Gallus gallus SLC44A1 – Uncharacterized protein

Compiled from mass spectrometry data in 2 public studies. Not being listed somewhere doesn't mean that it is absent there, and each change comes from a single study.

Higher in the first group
- day 15 vs day 1 of chondrogenic culture, in chondrogenic micromass cultures from chicken embryonic limb bud chondroprogenitor cells: 9-fold (n=3)
- day 6 vs day 1 of chondrogenic culture, in chondrogenic micromass cultures from chicken embryonic limb bud chondroprogenitor cells: 3.7-fold (n=3)

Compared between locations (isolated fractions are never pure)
- migrasomes (collagen) vs cell body, in Gallus gallus embryo cells: 3.1-fold higher (n=3)
- migrasomes (trypsin) vs cell body, in Gallus gallus embryo cells: 2.3-fold higher (n=2)